# TG 22:5_34:3

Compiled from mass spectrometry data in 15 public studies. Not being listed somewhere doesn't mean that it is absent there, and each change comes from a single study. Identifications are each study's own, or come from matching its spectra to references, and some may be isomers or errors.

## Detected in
- blood plasma (Homo sapiens) [4 studies]
- liver (Mus musculus) [2 studies]
- blood serum (Homo sapiens) [1 study]
- umbilical cord blood plasma (Homo sapiens) [1 study]
- MCF-7 cells (Homo sapiens) [1 study]
- T-47D cells (Homo sapiens) [1 study]
- A549 cells (Homo sapiens) [1 study]
- liver tumor (Mus musculus) [1 study]
- blood plasma (Mus musculus) [1 study]
- white adipose tissue (Myotis lucifugus) [1 study]
- liver (Rattus norvegicus) [1 study]

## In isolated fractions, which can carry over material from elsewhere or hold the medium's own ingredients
- SH-SY5Y cells, endolysosomes (Homo sapiens) [1 study]

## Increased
- plasma of mice bearing WM3000 human melanoma xenografts | LCT-MCT ketogenic diet vs control diet | 1.7× (n=12)
- bone marrow-derived macrophages from male C57BL/6J mice | TLR2 ligand (48 h) vs no ligand, both preloaded with acetylated LDL | 1.5× (n=4)
- bone marrow-derived macrophages from male C57BL/6J mice | TLR3 ligand (48 h) vs no ligand, both preloaded with acetylated LDL | 4.8× (n=4)
- bone marrow-derived macrophages from male C57BL/6J mice | TLR4 ligand (48 h) vs no ligand, both preloaded with acetylated LDL | 11× (n=4)
- bone marrow-derived macrophages from male C57BL/6J mice | TLR7 ligand (48 h) vs no ligand, both preloaded with acetylated LDL | 8.8× (n=4)
- bone marrow-derived macrophages from male C57BL/6J mice | TLR9 ligand (48 h) vs no ligand, both preloaded with acetylated LDL | 1.8× (n=4)
- liver of adult male C57BL/6N mice | high fat diet vs control diet, both PBS injected | 6× (n=4)
- human MCF-7 breast cancer cells | giredestrant (1 nM, 7 days) vs DMSO | 1.6× (n=4)
- human MCF-7 breast cancer cells | giredestrant plus palbociclib (7 days) vs DMSO | 3.6× (n=4)

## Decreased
- liver of adult male mice | chronic 10% CCl4 vs olive oil control | 1.8× (n=6)